## PPP2R5D Serine/threonine-protein phosphatase 2A 56 kDa regulatory subunit in Sus scrofa

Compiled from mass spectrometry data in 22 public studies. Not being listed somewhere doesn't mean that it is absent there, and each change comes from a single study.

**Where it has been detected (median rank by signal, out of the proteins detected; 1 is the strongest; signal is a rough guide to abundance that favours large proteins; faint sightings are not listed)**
• caudate nucleus — no. 900 of 5100 (1 study)
• cerebral cortex — no. 940 of 4600 (1 study)
• granulosa cells — no. 1000 of 3700 (2 studies, 540 to 1400)
• stomach fundus — no. 900 of 2400 (1 study)
• jejunum — no. 1100 of 3500 (1 study)
• distal colon — no. 1200 of 3200 (1 study)
• lung — no. 1700 of 6100 (1 study)
• pancreatic ductal organoids — no. 2000 of 8300 (1 study)
• stomach pylorus — no. 1200 of 3000 (1 study)
• artery — no. 1000 of 2100 (1 study)
• oocytes — no. 960 of 1700 (1 study)
• ileum — no. 1400 of 3300 (1 study)
• left ventricle — no. 1700 of 5000 (1 study)
• lung upper lobe — no. 1300 of 2900 (1 study)
• lung lower lobe — no. 1400 of 3200 (1 study)
• endometrium — no. 1800 of 5100 (1 study)
• cecum — no. 1500 of 3500 (1 study)
• lung — no. 1800 of 4600 (1 study)
• right ventricle — no. 1900 of 5000 (1 study)
• left atrium — no. 2000 of 5200 (1 study)
• anterior pituitary cells — no. 2200 of 6400 (1 study)
• liver — no. 2200 of 5600 (1 study)
• IPEC-J2 cells (Sus scrofa with Salmonella enterica) — no. 1400 of 2100 (1 study)
• right atrium — no. 2200 of 5200 (1 study)
• IPEC-J2 cells — no. 1400 of 2000 (1 study)
• proximal colon — no. 1800 of 3500 (1 study)
• pancreas — no. 2500 of 6500 (2 studies, 2000 to 3100)
• heart left ventricle — no. 2200 of 3500 (1 study)
• kidney — no. 2200 of 3300 (1 study)
• pituitary gland — no. 3100 of 6400 (1 study)
• longissimus dorsi muscle — no. 2900 of 5100 (1 study)

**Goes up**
• Duchenne muscular dystrophy model (DMD exon 52 deletion) vs wild type, in skeletal muscle (tibialis cranialis) of 3.5-month-old pigs: 1.7× (n=3)